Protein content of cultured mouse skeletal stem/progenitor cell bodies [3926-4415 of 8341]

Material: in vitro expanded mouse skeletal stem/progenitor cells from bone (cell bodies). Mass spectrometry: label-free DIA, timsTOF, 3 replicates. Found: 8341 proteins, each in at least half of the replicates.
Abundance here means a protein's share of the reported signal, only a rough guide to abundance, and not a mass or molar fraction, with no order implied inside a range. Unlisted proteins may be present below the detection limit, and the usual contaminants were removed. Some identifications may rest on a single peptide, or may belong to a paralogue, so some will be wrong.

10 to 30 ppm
* Abcc3, ATP-binding cassette sub-family C member 3
* Abhd14b, Putative protein-lysine deacylase ABHD14B
* Ablim1, Actin-binding LIM protein 1
* Acad11, Acyl-CoA dehydrogenase family member 11
* Acot2, Acyl-coenzyme A thioesterase 2, mitochondrial
* Acss2, Acetyl-coenzyme A synthetase, cytoplasmic
* Adam15, Disintegrin and metalloproteinase domain-containing protein 15
* Adap2, Arf-GAP with dual PH domain-containing protein 2
* Adcy3, Adenylate cyclase type 3
* Add3, Gamma-adducin
* Ahctf1, Protein ELYS
* Akap13, A-kinase anchor protein 13
* Alg11, GDP-Man:Man(3)GlcNAc(2)-PP-Dol alpha-1,2-mannosyltransferase
* Alkbh6, Probable RNA/DNA demethylase ALKBH6
* Anapc5, Anaphase-promoting complex subunit 5
* Ankmy2, Ankyrin repeat and MYND domain-containing protein 2
* Ankrd13a, Ankyrin repeat domain-containing protein 13A
* Ankrd46, Ankyrin repeat domain-containing protein 46
* Anxa8, Annexin A8
* Aoc3, Amine oxidase [copper-containing] 3
* Ap5z1, AP-5 complex subunit zeta-1
* Apba2, Amyloid-beta A4 precursor protein-binding family A member 2
* Apc, Adenomatous polyposis coli protein
* Arhgap35, Rho GTPase-activating protein 35
* Arhgap5, Rho GTPase-activating protein 5
* Arhgef10l, Rho guanine nucleotide exchange factor 10-like protein
* Arhgef12, Rho guanine nucleotide exchange factor 12
* Arih2, E3 ubiquitin-protein ligase ARIH2
* Arrdc1, Arrestin domain-containing protein 1
* As3mt, Arsenite methyltransferase
* Atad2, ATPase family AAA domain-containing protein 2
* Atg13, Autophagy-related protein 13
* Atg5, Autophagy protein 5
* Atp11b, Phospholipid-transporting ATPase IF
* Atp11c, Phospholipid-transporting ATPase 11C
* Auh, Methylglutaconyl-CoA hydratase, mitochondrial
* Aup1, Lipid droplet-regulating VLDL assembly factor AUP1
* Bak1, Bcl-2 homologous antagonist/killer
* Bckdhb, 2-oxoisovalerate dehydrogenase subunit beta, mitochondrial
* Bloc1s4, Biogenesis of lysosome-related organelles complex 1 subunit 4
* Brd3, Bromodomain-containing protein 3
* Btd, Biotinidase
* C1galt1c1, C1GALT1-specific chaperone 1
* C1qb, Complement C1q subcomponent subunit B
* C2cd2l, Phospholipid transfer protein C2CD2L
* Cab39l, Calcium-binding protein 39-like
* Camk1d, Calcium/calmodulin-dependent protein kinase type 1D
* Card19, Caspase recruitment domain-containing protein 19
* Carmil1, F-actin-uncapping protein LRRC16A
* Cbx4, E3 SUMO-protein ligase CBX4
* Ccdc12, Coiled-coil domain-containing protein 12
* Ccdc167, Coiled-coil domain-containing protein 167
* Ccdc43, Coiled-coil domain-containing protein 43
* Ccdc50, Coiled-coil domain-containing protein 50
* Ccdc88a, Girdin
* Ccnyl1, Cyclin-Y-like protein 1
* Ccr1, C-C chemokine receptor type 1
* Cd109, CD109 antigen
* Cd1d1, Antigen-presenting glycoprotein CD1d1
* Cd82, CD82 antigen
* Cdc34, Ubiquitin-conjugating enzyme E2 R1
* Cdk18, Cyclin-dependent kinase 18
* Cdk5, Cyclin-dependent kinase 5
* Cdk5rap2, CDK5 regulatory subunit-associated protein 2
* Cdk7, Cyclin-dependent kinase 7
* Cdr2, Cerebellar degeneration-related protein 2
* Cep131, Centrosomal protein of 131 kDa
* Cep250, Centrosome-associated protein CEP250
* Cercam, Inactive glycosyltransferase 25 family member 3
* Chd6, Chromodomain-helicase-DNA-binding protein 6
* Chm, Rab proteins geranylgeranyltransferase component A 1
* Chrac1, Chromatin accessibility complex protein 1
* Chrng, Acetylcholine receptor subunit gamma
* Chuk, Inhibitor of nuclear factor kappa-B kinase subunit alpha
* Cisd3, CDGSH iron-sulfur domain-containing protein 3, mitochondrial
* Clasp2, CLIP-associating protein 2
* Clpb, Mitochondrial disaggregase
* Cmklr1, Chemerin-like receptor 1
* Cnbp, CCHC-type zinc finger nucleic acid binding protein
* Coa7, Cytochrome c oxidase assembly factor 7
* Cog2, Conserved oligomeric Golgi complex subunit 2
* Cog6, Conserved oligomeric Golgi complex subunit 6
* Col4a2, Collagen alpha-2(IV) chain
* Colec12, Collectin-12
* Coq9, Ubiquinone biosynthesis protein COQ9, mitochondrial
* Cox7a1, Cytochrome c oxidase subunit 7A1, mitochondrial
* Csnk1a1, Casein kinase I isoform alpha
* Cst3, Cystatin-C
* Cstf1, Cleavage stimulation factor subunit 1
* Cstf2t, Cleavage stimulation factor subunit 2 tau variant
* Ctnnbl1, Beta-catenin-like protein 1
* Cwc15, Spliceosome-associated protein CWC15 homolog
* Cwc27, Spliceosome-associated protein CWC27 homolog
* Cxcl1, Growth-regulated alpha protein
* Cxcl12, Stromal cell-derived factor 1
* D7h11orf16, Uncharacterized protein C11orf16 homolog
* Dapk1, Death-associated protein kinase 1
* Dck, Deoxycytidine kinase
* Ddx27, Probable ATP-dependent RNA helicase DDX27
* Ddx3y, ATP-dependent RNA helicase DDX3Y
* Ddx41, Probable ATP-dependent RNA helicase DDX41
* Ddx52, Probable ATP-dependent RNA helicase DDX52
* Ddx54, ATP-dependent RNA helicase DDX54
* Dennd4b, DENN domain-containing protein 4B
* Dguok, Deoxyguanosine kinase, mitochondrial
* Dhrs11, Dehydrogenase/reductase SDR family member 11
* Dhrs3, Short-chain dehydrogenase/reductase 3
* Dhx36, ATP-dependent DNA/RNA helicase DHX36
* Dimt1, Dimethyladenosine transferase
* Dipk2a, Divergent protein kinase domain 2A
* Dnajb14, DnaJ homolog subfamily B member 14
* Dnajb2, DnaJ homolog subfamily B member 2
* Dnajc2, DnaJ homolog subfamily C member 2
* Dnajc30, DnaJ homolog subfamily C member 30, mitochondrial
* Dock4, Dedicator of cytokinesis protein 4
* Dph5, Diphthine methyl ester synthase
* Dpy19l4, Probable C-mannosyltransferase DPY19L4
* Dtd1, D-aminoacyl-tRNA deacylase 1
* Dusp28, Dual specificity phosphatase 28
* Dysf, Dysferlin
* Echdc1, Ethylmalonyl-CoA decarboxylase
* Edil3, EGF-like repeat and discoidin I-like domain-containing protein 3
* Eed, Polycomb protein EED
* Eef1akmt1, EEF1A lysine methyltransferase 1
* Eif2d, Eukaryotic translation initiation factor 2D
* Eif4e2, Eukaryotic translation initiation factor 4E type 2
* Eif4ebp1, Eukaryotic translation initiation factor 4E-binding protein 1
* Elac2, Zinc phosphodiesterase ELAC protein 2
* Elp3, Elongator complex protein 3
* Emc4, ER membrane protein complex subunit 4
* Emilin1, EMILIN-1
* Ensa, Alpha-endosulfine
* Epn1, Epsin-1
* Ero1b, ERO1-like protein beta
* Etnk1, Ethanolamine kinase 1
* Exoc6, Exocyst complex component 6
* Exosc2, Exosome complex component RRP4
* Fabp3, Fatty acid-binding protein, heart
* Fam114a1, Protein Noxp20
* Fam177a1, Protein FAM177A1
* Fas, Tumor necrosis factor receptor superfamily member 6
* Fbxo4, F-box only protein 4
* Fbxo7, F-box only protein 7
* Fbxw11, F-box/WD repeat-containing protein 11
* Fez2, Fasciculation and elongation protein zeta-2
* Fmo1, Flavin-containing monooxygenase 1
* Fn3krp, Ketosamine-3-kinase
* Fnbp1l, Formin-binding protein 1-like
* Fth1, Ferritin heavy chain
* Ftsj1, tRNA (cytidine(32)/guanosine(34)-2'-O)-methyltransferase
* Fyco1, FYVE and coiled-coil domain-containing protein 1
* Galnt4, Polypeptide N-acetylgalactosaminyltransferase 4
* Gbp6, Guanylate-binding protein 6
* Gcdh, Glutaryl-CoA dehydrogenase, mitochondrial
* Gcsh, Glycine cleavage system H protein, mitochondrial
* Gga2, ADP-ribosylation factor-binding protein GGA2
* Ggcx, Vitamin K-dependent gamma-carboxylase
* Gna12, Guanine nucleotide-binding protein subunit alpha-12
* Golga1, Golgin subfamily A member 1
* Gpat4, Glycerol-3-phosphate acyltransferase 4
* Gpm6b, Neuronal membrane glycoprotein M6-b
* Gpsm1, G-protein-signaling modulator 1
* Gpsm3, G-protein-signaling modulator 3
* Gramd1b, Protein Aster-B
* Gstt2, Glutathione S-transferase theta-2
* Gtf2f2, General transcription factor IIF subunit 2
* Gtpbp8, GTP-binding protein 8
* Gusb, Beta-glucuronidase
* H3-5/H3-3a, Histone H3.3C
* Hat1, Histone acetyltransferase type B catalytic subunit
* Hdgfl2, Hepatoma-derived growth factor-related protein 2
* Hebp2, Heme-binding protein 2
* Hgs, Hepatocyte growth factor-regulated tyrosine kinase substrate
* Hint1, Adenosine 5'-monophosphoramidase HINT1
* Hps6, BLOC-2 complex member HPS6
* Hsd3b7, 3 beta-hydroxysteroid dehydrogenase type 7
* Hspa14, Heat shock 70 kDa protein 14
* Ifi44, Interferon-induced protein 44
* Ift22, Intraflagellar transport protein 22 homolog
* Igf2bp2, Insulin-like growth factor 2 mRNA-binding protein 2
* Igsf3, Immunoglobulin superfamily member 3
* Ikbkb, Inhibitor of nuclear factor kappa-B kinase subunit beta
* Il22b/Il22, Interleukin-22b
* Impact, Protein IMPACT
* Inpp5a, Inositol polyphosphate-5-phosphatase A
* Inpp5b, Type II inositol 1,4,5-trisphosphate 5-phosphatase
* Ints11, Integrator complex subunit 11
* IntS13, Integrator complex subunit 13
* Ipo13, Importin-13
* Irf2bpl, Probable E3 ubiquitin-protein ligase IRF2BPL
* Irf5, Interferon regulatory factor 5
* Irgq, Immunity-related GTPase family Q protein
* Jund, Transcription factor JunD
* Kcmf1, E3 ubiquitin-protein ligase KCMF1
* Kdm2a, Lysine-specific demethylase 2A
* Keap1, Kelch-like ECH-associated protein 1
* Kif1a, Kinesin-like protein KIF1A
* Kif2a, Kinesin-like protein KIF2A
* Kifap3, Kinesin-associated protein 3
* Kifc1, Kinesin-like protein KIFC1
* Kti12, Protein KTI12 homolog
* Laptm4a, Lysosomal-associated transmembrane protein 4A
* Leo1, RNA polymerase-associated protein LEO1
* Lrmda, Leucine-rich melanocyte differentiation-associated protein
* Lrrc41, Leucine-rich repeat-containing protein 41
* Lsm5, U6 snRNA-associated Sm-like protein LSm5
* Ltbp1, Latent-transforming growth factor beta-binding protein 1
* Ly9, T-lymphocyte surface antigen Ly-9
* Map2k6, Dual specificity mitogen-activated protein kinase kinase 6
* Mapk8, Mitogen-activated protein kinase 8
* Mapre2, Microtubule-associated protein RP/EB family member 2
* Marco, Macrophage receptor MARCO
* Marveld1, MARVEL domain-containing protein 1
* Mat2b, Methionine adenosyltransferase 2 subunit beta
* Mcmbp, Mini-chromosome maintenance complex-binding protein
* Mcur1, Mitochondrial calcium uniporter regulator 1
* Mdfic, MyoD family inhibitor domain-containing protein
* Med16, Mediator of RNA polymerase II transcription subunit 16
* Med24, Mediator of RNA polymerase II transcription subunit 24
* Mettl21A, Protein N-lysine methyltransferase METTL21A
* Mettl9, Protein-L-histidine N-pros-methyltransferase
* Mfn1, Mitofusin-1
* Mfsd3, Major facilitator superfamily domain-containing protein 3
* Mgat1, Alpha-1,3-mannosyl-glycoprotein 2-beta-N-acetylglucosaminyltransferase
* Mgst2, Microsomal glutathione S-transferase 2
* Mical2, [F-actin]-monooxygenase MICAL2
* Mif4gd, MIF4G domain-containing protein
* Mios, GATOR2 complex protein MIOS
* Mnat1, CDK-activating kinase assembly factor MAT1
* Morc3, MORC family CW-type zinc finger protein 3
* Mpz, Myelin protein P0
* Mrpl24, Large ribosomal subunit protein uL24m
* Mrpl4, Large ribosomal subunit protein uL4m
* Mrpl45, Large ribosomal subunit protein mL45
* Mrps11, Small ribosomal subunit protein uS11m
* Mrps18b, Small ribosomal subunit protein mS40
* Mrps25, Small ribosomal subunit protein mS25
* Msh2, DNA mismatch repair protein Msh2
* Mt1, Metallothionein-1
* Mt2, Metallothionein-2
* Mta1, Metastasis-associated protein MTA1
* Mtfr1l, Mitochondrial fission regulator 1-like
* Mtmr6, Phosphatidylinositol-3,5-bisphosphate 3-phosphatase MTMR6
* Mtmr9, Myotubularin-related protein 9
* Mtss1, Protein MTSS 1
* Mxra8, Matrix remodeling-associated protein 8
* Myh8, Myosin-8
* Naaa, N-acylethanolamine-hydrolyzing acid amidase
* Nab1, NGFI-A-binding protein 1
* Nabp2, SOSS complex subunit B1
* Ncald, Neurocalcin-delta
* Ncbp1, Nuclear cap-binding protein subunit 1
* Ndrg1, Protein NDRG1
* Ndufa5, NADH dehydrogenase [ubiquinone] 1 alpha subcomplex subunit 5
* Ndufaf4, NADH dehydrogenase [ubiquinone] 1 alpha subcomplex assembly factor 4
* Nedd4l, E3 ubiquitin-protein ligase NEDD4-like
* Nfx1, Transcriptional repressor NF-X1
* Nfyc, Nuclear transcription factor Y subunit gamma
* Nhlrc2, NHL repeat-containing protein 2
* Nhp2, H/ACA ribonucleoprotein complex subunit 2
* Nipsnap1, Protein NipSnap homolog 1
* Nme3, Nucleoside diphosphate kinase 3
* Nmes1, Normal mucosa of esophagus-specific gene 1 protein
* Nmt2, Glycylpeptide N-tetradecanoyltransferase 2
* Nol11, Nucleolar protein 11
* Nop10, H/ACA ribonucleoprotein complex subunit 3
* Nsun4, 5-cytosine rRNA methyltransferase NSUN4
* Nubp2, Cytosolic Fe-S cluster assembly factor NUBP2
* Nudcd3, NudC domain-containing protein 3
* Nudt16l1, Tudor-interacting repair regulator protein
* Nudt9, ADP-ribose pyrophosphatase, mitochondrial
* Nxf1, Nuclear RNA export factor 1
* Oas2, 2'-5'-oligoadenylate synthase 2
* Optn, Optineurin
* Ormdl3, ORM1-like protein 3
* Osbpl5, Oxysterol-binding protein-related protein 5
* Osmr, Oncostatin-M-specific receptor subunit beta
* Oxsm, 3-oxoacyl-[acyl-carrier-protein] synthase, mitochondrial
* Pacs1, Phosphofurin acidic cluster sorting protein 1
* Pam16, Mitochondrial import inner membrane translocase subunit TIM16
* Pank3, Pantothenate kinase 3
* Pank4, 4'-phosphopantetheine phosphatase
* Papola, Poly(A) polymerase alpha
* Parn, Poly(A)-specific ribonuclease PARN
* Parp4, Protein mono-ADP-ribosyltransferase PARP4
* Pcbp4, Poly(rC)-binding protein 4
* Pcf11, Pre-mRNA cleavage complex 2 protein Pcf11
* Pds5a, Sister chromatid cohesion protein PDS5 homolog A
* Pds5b, Sister chromatid cohesion protein PDS5 homolog B
* Pet117, Protein PET117 homolog, mitochondrial
* Pgap2, Acyltransferase PGAP2
* Pggt1b, Geranylgeranyl transferase type-1 subunit beta
* Phf11, PHD finger protein 11
* Pin4, Peptidyl-prolyl cis-trans isomerase NIMA-interacting 4
* Pip4p2, Type 2 phosphatidylinositol 4,5-bisphosphate 4-phosphatase
* Plcl2, Inactive phospholipase C-like protein 2
* Pld2, Phospholipase D2
* Plekhm2, Pleckstrin homology domain-containing family M member 2
* Plin2, Perilipin-2
* Plxnc1, Plexin-C1
* Pmvk, Phosphomevalonate kinase
* Pnisr, Arginine/serine-rich protein PNISR
* Polr2c, DNA-directed RNA polymerase II subunit RPB3
* Ppat, Amidophosphoribosyltransferase
* Ppil3, Peptidyl-prolyl cis-trans isomerase-like 3
* Ppm1n, Probable protein phosphatase 1N
* Ppp1r2, Protein phosphatase inhibitor 2
* Ppp1r8, Nuclear inhibitor of protein phosphatase 1
* Ppp5c, Serine/threonine-protein phosphatase 5
* Pqbp1, Polyglutamine-binding protein 1
* Prex1, Phosphatidylinositol 3,4,5-trisphosphate-dependent Rac exchanger 1 protein
* Prkrip1, PRKR-interacting protein 1
* Prpf39, Pre-mRNA-processing factor 39
* Psme3ip1, PSME3-interacting protein
* Psmg3, Proteasome assembly chaperone 3
* Ptdss2, Phosphatidylserine synthase 2
* Ptgis, Prostacyclin synthase
* Ptp4a2, Protein tyrosine phosphatase type IVA 2
* Ptpmt1, Phosphatidylglycerophosphatase and protein-tyrosine phosphatase 1
* Ptpn13, Tyrosine-protein phosphatase non-receptor type 13
* Ptrhd1, Putative peptidyl-tRNA hydrolase PTRHD1
* Pum2, Pumilio homolog 2
* Pus1, Pseudouridylate synthase 1 homolog
* Pusl1, tRNA pseudouridine synthase-like 1
* Pycr1, Pyrroline-5-carboxylate reductase 1, mitochondrial
* Q3UE31, Uncharacterized protein KIAA0930 homolog
* Q9CWU4, UPF0690 protein C1orf52 homolog
* Rabep2, Rab GTPase-binding effector protein 2
* Rabif, Guanine nucleotide exchange factor MSS4
* Rabl3, Rab-like protein 3
* Ralbp1, RalA-binding protein 1
* Ralgapa1, Ral GTPase-activating protein subunit alpha-1
* Ralgapb, Ral GTPase-activating protein subunit beta
* Rbm10, RNA-binding protein 10
* Rbm45, RNA-binding protein 45
* Rdh10, Retinol dehydrogenase 10
* Rdh13, Retinol dehydrogenase 13
* Rel, Proto-oncogene c-Rel
* Relch, RAB11-binding protein RELCH
* Reps1, RalBP1-associated Eps domain-containing protein 1
* Rfc2, Replication factor C subunit 2
* Rictor, Rapamycin-insensitive companion of mTOR
* Rilpl1, RILP-like protein 1
* Rilpl2, RILP-like protein 2
* Rmdn1, Regulator of microtubule dynamics protein 1
* Rmdn3, Regulator of microtubule dynamics protein 3
* Rnf214, RING finger protein 214
* Rnf25, E3 ubiquitin-protein ligase RNF25
* Rp2, Protein XRP2
* Rpl32-ps, Putative large ribosomal subunit protein eL32'
* Rpl39, Large ribosomal subunit protein eL39
* Rrm2, Ribonucleoside-diphosphate reductase subunit M2
* Safb, Scaffold attachment factor B1
* Samd4a, Protein Smaug homolog 1
* Sars2, Serine--tRNA ligase, mitochondrial
* Sart1, U4/U6.U5 tri-snRNP-associated protein 1
* Sc5d, Lathosterol oxidase
* Scamp2, Secretory carrier-associated membrane protein 2
* Sdc3, Syndecan-3
* Sec16a, Protein transport protein Sec16A
* Serpine2, Glia-derived nexin
* Serping1, Plasma protease C1 inhibitor
* Sestd1, SEC14 domain and spectrin repeat-containing protein 1
* Shfl, Shiftless antiviral inhibitor of ribosomal frameshifting protein homolog
* Shisa4, Protein shisa-4
* Shoc2, Leucine-rich repeat protein SHOC-2
* Slc10a7, Sodium/bile acid cotransporter 7
* Slc15a4, Solute carrier family 15 member 4
* Slc16a1, Monocarboxylate transporter 1
* Slc1a6, Excitatory amino acid transporter 4
* Slc35b1, Solute carrier family 35 member B1
* Slc35f6, Solute carrier family 35 member F6
* Slc38a2, Sodium-coupled neutral amino acid symporter 2
* Slc44a1, Choline transporter-like protein 1
* Slc7a1, High affinity cationic amino acid transporter 1
* Slc7a5, Large neutral amino acids transporter small subunit 1
* Slpi, Antileukoproteinase
* Sltm, SAFB-like transcription modulator
* Smad1, Mothers against decapentaplegic homolog 1
* Smarcb1, SWI/SNF-related matrix-associated actin-dependent regulator of chromatin subfamily B member 1
* Smarcc1, SWI/SNF complex subunit SMARCC1
* Smc6, Structural maintenance of chromosomes protein 6
* Smcr8, Guanine nucleotide exchange protein SMCR8
* Smpd4, Sphingomyelin phosphodiesterase 4
* Smurf2, E3 ubiquitin-protein ligase SMURF2
* Sorcs2, VPS10 domain-containing receptor SorCS2
* Spata31f1b/Spata31f1c/Spata31f1d, Spermatogenesis-associated protein 31F1B
* Specc1l, Cytospin-A
* Spg7, Mitochondrial inner membrane m-AAA protease component paraplegin
* Spp1, Osteopontin
* Srd5a3, Polyprenal reductase
* Stam2, Signal transducing adapter molecule 2
* Stat5a, Signal transducer and activator of transcription 5A
* Steap4, Metalloreductase STEAP4
* Stk38l, Serine/threonine-protein kinase 38-like
* Sumf2, Inactive C-alpha-formylglycine-generating enzyme 2
* Supt20h, Transcription factor SPT20 homolog
* Supt6h, Transcription elongation factor SPT6
* Syngr1, Synaptogyrin-1
* Tab2, TGF-beta-activated kinase 1 and MAP3K7-binding protein 2
* Taf12, Transcription initiation factor TFIID subunit 12
* Tbc1d24, TBC1 domain family member 24
* Tbc1d7, TBC1 domain family member 7
* Tbl1xr1, F-box-like/WD repeat-containing protein TBL1XR1
* Tcf12, Transcription factor 12
* Tdrd7, Tudor domain-containing protein 7
* Tefm, Transcription elongation factor, mitochondrial
* Tex10, Testis-expressed protein 10
* Tfe3, Transcription factor E3
* Tgfbi, Transforming growth factor-beta-induced protein ig-h3
* Tgoln1, Trans-Golgi network integral membrane protein 1
* Tgs1, Trimethylguanosine synthase
* Thoc3, THO complex subunit 3
* Timm13, Mitochondrial import inner membrane translocase subunit Tim13
* Timp3, Metalloproteinase inhibitor 3
* Tkfc, Triokinase/FMN cyclase
* Tlcd1, TLC domain-containing protein 1
* Tma16, Translation machinery-associated protein 16
* Tmem120b, Transmembrane protein 120B
* Tmem126a, Transmembrane protein 126A
* Tmem135, Transmembrane protein 135
* Tmem184b, Transmembrane protein 184B
* Tmem223, Transmembrane protein 223
* Tmem245, Transmembrane protein 245
* Tmem268, Transmembrane protein 268
* Tmem30a, Cell cycle control protein 50A
* Tmem86a, Lysoplasmalogenase TMEM86A
* Tmx4, Thioredoxin-related transmembrane protein 4
* Tnfrsf23, Tumor necrosis factor receptor superfamily member 23
* Tpmt, Thiopurine S-methyltransferase
* Tpp1, Tripeptidyl-peptidase 1
* Trabd, TraB domain-containing protein
* Tram1, Translocating chain-associated membrane protein 1
* Trappc1, Trafficking protein particle complex subunit 1
* Trim47, E3 ubiquitin-protein ligase TRIM47
* Trim56, E3 ubiquitin-protein ligase TRIM56
* Trmt10a, tRNA methyltransferase 10 homolog A
* Trmt1l, tRNA (guanine(27)-N(2))-dimethyltransferase
* Trmt6, tRNA (adenine(58)-N(1))-methyltransferase non-catalytic subunit TRM6
* Tspan14, Tetraspanin-14
* Tspan9, Tetraspanin-9
* Tstd3, Thiosulfate sulfurtransferase/rhodanese-like domain-containing protein 3
* Ttc1, Tetratricopeptide repeat protein 1
* Ttc38, Tetratricopeptide repeat protein 38
* Ttc7a, Tetratricopeptide repeat protein 7A
* Tubg1, Tubulin gamma-1 chain
* Txn2, Thioredoxin, mitochondrial
* Ube2j1, Ubiquitin-conjugating enzyme E2 J1
* Ube2w, Ubiquitin-conjugating enzyme E2 W
* Ube4a, Ubiquitin conjugation factor E4 A
* Ubl5, Ubiquitin-like protein 5
* Ubl7, Ubiquitin-like protein 7
* Ubr5, E3 ubiquitin-protein ligase UBR5
* Uckl1, Uridine-cytidine kinase-like 1
* Ufl1, E3 UFM1-protein ligase 1
* Ugcg, Ceramide glucosyltransferase
* Upf2, Regulator of nonsense transcripts 2
* Urm1, Ubiquitin-related modifier 1
* Usp19, Ubiquitin carboxyl-terminal hydrolase 19
* Utp15, U3 small nucleolar RNA-associated protein 15 homolog
* Uvrag, UV radiation resistance-associated protein
* Vmp1, Vacuole membrane protein 1
* Vps13a, Intermembrane lipid transfer protein VPS13A
* Vps41, Vacuolar protein sorting-associated protein 41 homolog
* Vps50, Syndetin
* Vps52, Vacuolar protein sorting-associated protein 52 homolog
* Wapl, Wings apart-like protein homolog
* Wdfy4, WD repeat- and FYVE domain-containing protein 4
* Wdr12, Ribosome biogenesis protein WDR12
* Wdr44, WD repeat-containing protein 44
* Wdr70, WD repeat-containing protein 70
* Wdr75, WD repeat-containing protein 75
* Wdr82, WD repeat-containing protein 82
* Wdr91, WD repeat-containing protein 91
* Wtap, Pre-mRNA-splicing regulator WTAP
* Xaf1, XIAP-associated factor 1
* Xpo7, Exportin-7
* Ythdf1, YTH domain-containing family protein 1
* Zdhhc17, Palmitoyltransferase ZDHHC17
* Zdhhc6, Palmitoyltransferase ZDHHC6
* Zeb2, Zinc finger E-box-binding homeobox 2
* Zer1, Protein zer-1 homolog
* Zfand1, AN1-type zinc finger protein 1
* Zfand2b, AN1-type zinc finger protein 2B
* Zfyve26, Zinc finger FYVE domain-containing protein 26
* Zmat2, Zinc finger matrin-type protein 2
* Zmiz1, Zinc finger MIZ domain-containing protein 1
* Znf598, E3 ubiquitin-protein ligase ZNF598
* Zswim8, Zinc finger SWIM domain-containing protein 8
* Zwint, Outer kinetochore KNL1 complex subunit ZWINT